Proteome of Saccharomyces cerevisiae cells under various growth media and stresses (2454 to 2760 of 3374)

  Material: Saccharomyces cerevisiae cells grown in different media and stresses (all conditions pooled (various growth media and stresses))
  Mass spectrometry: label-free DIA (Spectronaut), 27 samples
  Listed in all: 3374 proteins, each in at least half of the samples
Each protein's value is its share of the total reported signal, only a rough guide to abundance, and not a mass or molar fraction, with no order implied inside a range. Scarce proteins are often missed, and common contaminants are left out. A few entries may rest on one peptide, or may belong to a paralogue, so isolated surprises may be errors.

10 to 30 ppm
symbol	protein_id	protein
ACF2	Q12168	Glucan endo-1,3-beta-D-glucosidase 2
ACK1	Q07622	Activator of C kinase protein 1
ADA2	Q02336	SAGA complex subunit ADA2
ADI1	Q03677	Acireductone dioxygenase
AFG1	P32317	Protein AFG1
AGP1	P25376	General amino acid permease AGP1
AIM3	P38266	Altered inheritance of mitochondria protein 3
AIM36	Q03798	Altered inheritance of mitochondria protein 36, mitochondrial
AIM46	P38885	Altered inheritance of mitochondria protein 46, mitochondrial
ANR2	P36090	Uncharacterized protein ANR2
APL5	Q08951	AP-3 complex subunit delta
APS1	P35181	AP-1 complex subunit sigma-1
ARP4	P80428	Actin-related protein 4
ASG1	P40467	Activator of stress genes 1
ASK10	P48361	Activator of SKN7 protein 10
ATF2	P53296	Alcohol O-acetyltransferase 2
ATG21	Q02887	Autophagy-related protein 21
ATP16	Q12165	ATP synthase subunit delta, mitochondrial
AVT3	P36062	Vacuolar amino acid transporter 3
BAP2	P38084	Leu/Val/Ile amino-acid permease
BDF1	P35817	Bromodomain-containing factor 1
BDH2	P39713	Probable diacetyl reductase [(R)-acetoin forming] 2
BIM1	P40013	Protein BIM1
BMT6	Q12291	25S rRNA (uridine(2843)-N(3))-methyltransferase
BNA4	P38169	Kynurenine 3-monooxygenase
BNI4	P53858	Protein BNI4
BSC6	Q08280	Bypass of stop codon protein 6
BUD22	Q04347	Bud site selection protein 22
BUD27	P43573	Bud site selection protein 27
BUD32	P53323	EKC/KEOPS complex subunit BUD32
BUR2	Q05949	Protein BUR2
BZZ1	P38822	Protein BZZ1
CAB3	P36076	Coenzyme A biosynthesis protein 3
CAK1	P43568	Serine/threonine-protein kinase CAK1
CCA1	P21269	CCA tRNA nucleotidyltransferase, mitochondrial
CDC123	Q05791	Translation initiation factor eIF2 assembly protein
CFT1	Q06632	Protein CFT1
CHD1	P32657	Chromo domain-containing protein 1
CIT2	P08679	Citrate synthase, peroxisomal
CLP1	Q08685	mRNA cleavage and polyadenylation factor CLP1
CMC2	Q3E7A4	COX assembly mitochondrial protein 2
CMK1	P27466	Calcium/calmodulin-dependent protein kinase I
COA1	P40452	Cytochrome c oxidase assembly factor 1
COG8	Q04632	Conserved oligomeric Golgi complex subunit 8
CSC1	Q06538	Calcium permeable stress-gated cation channel 1
CST6	P40535	ATF/CREB activator 2
CTF4	Q01454	DNA polymerase alpha-binding protein
CUZ1	P53899	CDC48-associated ubiquitin-like/zinc finger protein 1
CWC15	Q03772	Pre-mRNA-splicing factor CWC15
CWC25	P53854	Pre-mRNA-splicing factor CWC25
CYM1	P32898	Presequence protease, mitochondrial
CYR1	P08678	Adenylate cyclase
DBP6	P53734	ATP-dependent RNA helicase DBP6
DCD1	P06773	Deoxycytidylate deaminase
DEG1	P31115	tRNA pseudouridine(38/39) synthase
DEP1	P31385	Transcriptional regulatory protein DEP1
DET1	Q99288	Broad-range acid phosphatase DET1
DFG5	Q05031	Mannan endo-1,6-alpha-mannosidase DFG5
DGK1	Q12382	CTP-dependent diacylglycerol kinase 1
DHR2	P36009	Probable ATP-dependent RNA helicase DHR2
DMA2	P53924	E3 ubiquitin-protein ligase DMA2
DNF2	Q12675	Phospholipid-transporting ATPase DNF2
DOA1	P36037	Protein DOA1
DOM34	P33309	Protein DOM34
DUS1	P53759	tRNA-dihydrouridine(16/17) synthase [NAD(P)(+)]
EAF3	Q12432	Chromatin modification-related protein EAF3
ECM32	P32644	Putative ATP-dependent RNA helicase ECM32
ECM4	P36156	Glutathione S-transferase omega-like 2
ECT1	P33412	Ethanolamine-phosphate cytidylyltransferase
EFG1	Q3E705	rRNA-processing protein EFG1
EFM2	P38347	Protein-lysine N-methyltransferase EFM2
ERG29	P40207	Ergosterol biosynthesis protein 29
ERP3	Q12403	Protein ERP3
ERV15	P38312	ER-derived vesicles protein ERV15
ESC1	Q03661	Silent chromatin protein ESC1
FAR8	Q05040	Factor arrest protein 8
FCP1	Q03254	RNA polymerase II subunit A C-terminal domain phosphatase
FLC3	P53121	Putative flavin carrier protein 3
FMN1	Q03778	Riboflavin kinase
FMP42	Q04991	Protein FMP42
FOL1	P53848	Folic acid synthesis protein FOL1
FUN30	P31380	ATP-dependent helicase FUN30
FZO1	P38297	Mitofusin FZO1
GDB1	Q06625	Glycogen debranching enzyme
GEM1	P39722	Mitochondrial Rho GTPase 1
GID8	P40208	GID complex subunit 8
GND2	P53319	6-phosphogluconate dehydrogenase, decarboxylating 2
GPA2	P10823	Guanine nucleotide-binding protein alpha-2 subunit
GUP1	P53154	Membrane-bound O-acyltransferase GUP1
HAT1	Q12341	Histone acetyltransferase type B catalytic subunit
HAT2	P39984	Histone acetyltransferase type B subunit 2
HFI1	Q12060	SAGA complex subunit HFI1
HMG2	P12684	3-hydroxy-3-methylglutaryl-coenzyme A reductase 2
HOR7	Q05827	Protein HOR7
HSU1	Q12198	Homocysteine/cysteine synthase
HTL1	Q9URQ5	High temperature lethal protein 1
HUA1	P40325	Proline-rich protein HUA1
HYM1	P32464	Protein HYM1
IES2	P40154	Ino eighty subunit 2
IMG1	P25626	Large ribosomal subunit protein bL19m
IMH1	Q06704	Golgin IMH1
INH1	P01097	F(1)-ATPase inhibitor IF(1), mitochondrial
INM2	Q05533	Inositol monophosphatase 2
INN1	P53901	Ingression protein 1
INO80	P53115	Chromatin-remodeling ATPase INO80
ISC1	P40015	Inositol phosphosphingolipids phospholipase C
IST1	P53843	Vacuolar protein sorting-associated protein IST1
JEM1	P40358	DnaJ-like chaperone JEM1
JSN1	P47135	Protein JSN1
KAR1	P11927	Cell division control protein KAR1
KEL1	P38853	Kelch repeat-containing protein 1
KSP1	P38691	Serine/threonine-protein kinase KSP1
KTR6	P54070	Mannosyltransferase KTR6
LAS21	P40367	GPI ethanolamine phosphate transferase 2
LDB19	Q12502	Protein LDB19
LSB5	P25369	LAS seventeen-binding protein 5
LSM4	P40070	LSM complex subunit LSM4
LYP1	P32487	Lysine-specific permease
MCM2	P29469	DNA replication licensing factor MCM2
MCM7	P38132	DNA replication licensing factor MCM7
MDE1	P47095	Methylthioribulose-1-phosphate dehydratase
MDG1	P53885	Signal transduction protein MDG1
MDM35	O60200	Mitochondrial distribution and morphology protein 35
MEP1	P40260	Ammonium transporter MEP1
MET3	P08536	Sulfate adenylyltransferase
MET8	P15807	Siroheme biosynthesis protein MET8
MGR1	P25573	Mitochondrial inner membrane i-AAA protease supercomplex subunit MGR1
MHT1	Q12525	Homocysteine S-methyltransferase 1
MIC12	P38341	MICOS complex subunit MIC12
MIC26	P50087	MICOS subunit MIC26
MIG1	P27705	Regulatory protein MIG1
MMR1	Q06324	Mitochondrial MYO2 receptor-related protein 1
MOT3	P54785	Transcriptional activator/repressor MOT3
MRL1	Q06815	Mannose 6-phosphate receptor-like protein 1
MRP1	P10662	Small ribosomal subunit protein mS43
MRP4	P32902	Small ribosomal subunit protein uS2m
MRPL11	P36521	Large ribosomal subunit protein uL10m
MRPL3	P36516	Large ribosomal subunit protein mL44
MRPL35	Q06678	Large ribosomal subunit protein mL38
MRPS17	Q03246	Small ribosomal subunit protein uS17m
MRPS5	P33759	Small ribosomal subunit protein uS5m
MVP1	P40959	Sorting nexin MVP1
NAS2	P40555	Probable 26S proteasome regulatory subunit p27
NAT3	Q06504	N-terminal acetyltransferase B complex catalytic subunit NAT3
NMA2	P53204	Nicotinamide/nicotinic acid mononucleotide adenylyltransferase 2
NMD5	P46970	Nonsense-mediated mRNA decay protein 5
NOT3	P06102	General negative regulator of transcription subunit 3
NPL4	P33755	Nuclear protein localization protein 4
NTA1	P40354	Protein N-terminal amidase
NUP120	P35729	Nucleoporin NUP120
NUP192	P47054	Nucleoporin NUP192
NUT1	P53114	Mediator of RNA polymerase II transcription subunit 5
NUT2	Q06213	Mediator of RNA polymerase II transcription subunit 10
NVJ2	Q06833	Nucleus-vacuole junction protein 2
OPI3	P05375	Phosphatidyl-N-methylethanolamine N-methyltransferase
OSH3	P38713	Oxysterol-binding protein homolog 3
OTU1	P43558	Ubiquitin thioesterase OTU1
PAL1	Q05518	Protein PAL1
PBN1	P25580	Protein PBN1
PBY1	P38254	Probable tubulin--tyrosine ligase PBY1
PCF11	P39081	Protein PCF11
PCK1	P10963	Phosphoenolpyruvate carboxykinase (ATP)
PCL6	P40038	PHO85 cyclin-6
PCT1	P13259	Choline-phosphate cytidylyltransferase
PDH1	Q12428	Probable 2-methylcitrate dehydratase
PDR12	Q02785	ATP-dependent permease PDR12
PDS5	Q04264	Sister chromatid cohesion protein PDS5
PEA2	P40091	Protein PEA2
PEF1	P53238	Peflin
PEP5	P12868	E3 ubiquitin-protein ligase PEP5
PEX14	P53112	Peroxisomal membrane protein PEX14
PHA2	P32452	Probable prephenate dehydratase
PHO2	P07269	Regulatory protein PHO2
PKC1	P24583	Protein kinase C-like 1
PMC1	P38929	Calcium-transporting ATPase 2
PMU1	P36069	Probable phosphoglycerate mutase PMU1
POC4	Q12245	Proteasome chaperone 4
POL3	P15436	DNA polymerase delta catalytic subunit
POP1	P41812	Ribonucleases P/MRP protein subunit POP1
POP4	P38336	RNases MRP/P 32.9 kDa subunit
POP5	P28005	Ribonuclease P/MRP protein subunit POP5
PPM2	Q08282	tRNA wybutosine-synthesizing protein 4
PPN2	P40152	Zinc-dependent endopolyphosphatase
PUF4	P25339	Pumilio homology domain family member 4
PXL1	P36166	Paxillin-like protein 1
QDR2	P40474	Quinidine resistance protein 2
RAM2	P29703	Protein farnesyltransferase/geranylgeranyltransferase type-1 subunit alpha
RCO1	Q04779	Transcriptional regulatory protein RCO1
REB1	P21538	DNA-binding protein REB1
RGC1	Q06108	Regulator of the glycerol channel 1
RGP1	P16664	Guanine nucleotide exchange factor subunit RGP1
RIA1	P53893	Ribosome assembly protein 1
RIB1	P38066	GTP cyclohydrolase-2
RIM101	P33400	pH-response transcription factor pacC/RIM101
RKM1	Q08961	Ribosomal lysine N-methyltransferase 1
RKM4	Q12504	Ribosomal lysine N-methyltransferase 4
RNH202	Q05635	Ribonuclease H2 subunit B
ROM2	P51862	RHO1 GDP-GTP exchange protein 2
ROT1	Q03691	Protein ROT1
ROT2	P38138	Glucosidase 2 subunit alpha
ROY1	Q04847	Non-SCF-type F-box protein ROY1
RPC31	P17890	DNA-directed RNA polymerase III subunit RPC7
RQC1	Q05468	Ribosome quality control complex subunit 1
RSC2	Q06488	Chromatin structure-remodeling complex subunit RSC2
RSC3	Q06639	Chromatin structure-remodeling complex protein RSC3
RSC4	Q02206	Chromatin structure-remodeling complex subunit RSC4
RSM10	Q03201	Small ribosomal subunit protein uS10m
RSM25	P40496	Small ribosomal subunit protein mS23
RTN2	Q12443	Reticulon-like protein 2
RTR1	P40084	RNA polymerase II subunit B1 CTD phosphatase RTR1
RTT101	P47050	Cullin-8
RTT107	P38850	Regulator of Ty1 transposition protein 107
RTT109	Q07794	Histone acetyltransferase RTT109
RUP1	Q12242	UBA domain-containing protein RUP1
RXT2	P38255	Transcriptional regulatory protein RXT2
SAS10	Q12136	Something about silencing protein 10
SCT1	P32784	Glycerol-3-phosphate O-acyltransferase 1
SDH3	P33421	Succinate dehydrogenase [ubiquinone] cytochrome b subunit, mitochondrial
SDH8	P38345	Succinate dehydrogenase assembly factor 4, mitochondrial
SEC8	P32855	Exocyst complex component SEC8
SEC9	P40357	Protein transport protein SEC9
SED5	Q01590	Integral membrane protein SED5
SEG1	Q04279	Eisosome protein SEG1
SEM1	O94742	26S proteasome complex subunit SEM1
SEN1	Q00416	Helicase SEN1
SET2	P46995	Histone-lysine N-methyltransferase, H3 lysine-36 specific
SET3	P36124	SET domain-containing protein 3
SFB2	P53953	SED5-binding protein 2
SGV1	P23293	Serine/threonine-protein kinase BUR1
SIN4	P32259	Mediator of RNA polymerase II transcription subunit 16
SIP5	P40210	Protein SIP5
SIT1	P39980	Siderophore iron transporter 1
SKG3	Q06315	Protein SKG3
SKI6	P46948	Exosome complex component SKI6
SKN7	P38889	Transcription factor SKN7
SKT5	P34226	Chitin synthase regulator SKT5
SLK19	Q08581	Kinetochore protein SLK19
SMY1	P32364	Kinesin-related protein SMY1
SNF2	P22082	Transcription regulatory protein SNF2
SNF6	P18888	Transcription regulatory protein SNF6
SNU114	P36048	Pre-mRNA-splicing factor SNU114
SNX4	P47057	Sorting nexin-4
SPC97	P38863	Spindle pole body component SPC97
SPL2	P38839	Putative cyclin-dependent kinase inhibitor SPL2
SPS2	P08459	Sporulation-specific protein 2
SQS1	P53866	Protein SQS1
SSF1	P38789	Ribosome biogenesis protein SSF1
SSF2	Q12153	Ribosome biogenesis protein SSF2
SSQ1	Q05931	Iron-sulfur cluster biogenesis chaperone, mitochondrial
SST2	P11972	Protein SST2
STU2	P46675	Protein STU2
STV1	P37296	V-type proton ATPase subunit a, Golgi isoform
SUA7	P29055	Transcription initiation factor IIB
SWH1	P35845	Oxysterol-binding protein homolog 1
TAF9	Q05027	SAGA complex/transcription factor TFIID complex subunit TAF9
TAH1	P25638	TPR repeat-containing protein associated with Hsp90
TFA1	P36100	Transcription initiation factor IIE subunit alpha
TFB2	Q02939	General transcription and DNA repair factor IIH subunit TFB2
TFB5	Q3E7C1	General transcription and DNA repair factor IIH subunit TFB5
TFC7	Q12415	Transcription factor tau 55 kDa subunit
TGL1	P34163	Sterol esterase TGL1
TGL4	P36165	Triacylglycerol lipase 4
THG1	P53215	tRNA(His) guanylyltransferase
THP2	O13539	THO complex subunit THP2
TMA10	Q06177	Translation machinery-associated protein 10
TMT1	P32643	Trans-aconitate 3-methyltransferase
TRA1	P38811	SAGA complex/NuA4 acetyltransferase complex subunit TRA1
TRM5	P38793	tRNA (guanine(37)-N(1))-methyltransferase
TSC10	P38342	3-ketodihydrosphingosine reductase TSC10
TYW1	Q08960	S-adenosyl-L-methionine-dependent tRNA 4-demethylwyosine synthase
UBP14	P38237	Ubiquitin carboxyl-terminal hydrolase 14
UBR1	P19812	E3 ubiquitin-protein ligase UBR1
URB2	P47108	Nucleolar pre-ribosomal-associated protein 2
USA1	Q03714	U1 SNP1-associating protein 1
VMA11	P32842	V-type proton ATPase subunit c'
VPS16	Q03308	Vacuolar protein sorting-associated protein 16
VPS41	P38959	Vacuolar protein sorting-associated protein 41
WHI2	P12611	Growth regulation protein
XKS1	P42826	Xylulose kinase
YAP1	P19880	AP-1-like transcription factor YAP1
YAP1802	P53309	Clathrin coat assembly protein AP180B
YBL029C-A	Q3E756	UPF0768 protein YBL029C-A
YBL055C	P34220	Deoxyribonuclease Tat-D
YBL086C	P38177	Uncharacterized protein YBL086C
YDL085C-A	Q3E7B7	SERF-like protein YDL085C-A
YDR239C	Q03780	Uncharacterized protein YDR239C
YDR248C	Q03786	Probable gluconokinase
YDR262W	Q12331	FAS1 domain-containing protein YDR262W
YER010C	P40011	4-hydroxy-4-methyl-2-oxoglutarate aldolase
YGL159W	P53110	Uncharacterized protein YGL159W
YGR026W	P53217	Uncharacterized membrane protein YGR026W
YGR117C	P53270	Uncharacterized protein YGR117C
YGR266W	P53326	Uncharacterized protein YGR266W
YHR097C	P38809	Uncharacterized protein YHR097C
YHR112C	P38716	Uncharacterized trans-sulfuration enzyme YHR112C
YHR138C	P38841	Uncharacterized protein YHR138C
YIP1	P53039	Protein transport protein YIP1
YKL091C	P33324	CRAL-TRIO domain-containing protein YKL091C
YLR345W	Q06137	Putative 6-phosphofructo-2-kinase/fructose-2,6-bisphosphatase YLR345W
YMR130W	Q04223	Uncharacterized protein YMR130W
YNL040W	P53960	Putative alanyl-tRNA editing protein alaX
YOR020W-A	Q3E824	Uncharacterized protein YOR020W-A
YOR238W	Q08634	Uncharacterized protein YOR238W
YOS1	Q3E834	Protein transport protein YOS1
YPR147C	Q06522	Lipid droplet-associated triacylglycerol lipase
YSC83	P32792	UPF0744 protein YSC83
ZRT3	P34240	Zinc-regulated transporter 3